## PF3D7_1225600 (Uncharacterized protein PF3D7_1225600) in Plasmodium falciparum

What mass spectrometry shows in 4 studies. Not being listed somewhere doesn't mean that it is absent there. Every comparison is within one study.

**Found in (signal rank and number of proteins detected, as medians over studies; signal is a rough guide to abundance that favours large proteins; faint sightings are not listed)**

• cultured cells  #1200 of 3800 (2 studies, 1100 to 1300)
• gametocytes  #1500 of 4300 (1 study)
• cultured cells (Plasmodium falciparum with Homo sapiens)  #1600 of 2600 (1 study)
• asexual blood stage (Plasmodium falciparum with Homo sapiens)  #3300 of 5900 (1 study)